# Alkaline phosphatase (Alp10) in Drosophila melanogaster

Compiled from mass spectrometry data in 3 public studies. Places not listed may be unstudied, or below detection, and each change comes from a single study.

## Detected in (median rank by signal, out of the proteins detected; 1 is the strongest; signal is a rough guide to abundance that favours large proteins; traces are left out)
  larva | #1200 of 5000 (1 study)

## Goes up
  POLγ exonuclease-deficient mtDNA mutator vs tamas wild-type control — whole third instar Drosophila melanogaster larvae — 6.5x (n=4)

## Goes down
  P. entomophila infection (6 h) vs uninfected — dissected guts of adult male Drosophila melanogaster — 2.8x (n=5)
  P. entomophila infection (16 h) vs uninfected — dissected guts of adult male Drosophila melanogaster — 17x (n=5)
  P. entomophila infection (16 h) vs uninfected — dissected guts of adult female Drosophila melanogaster — 2.4x (n=5)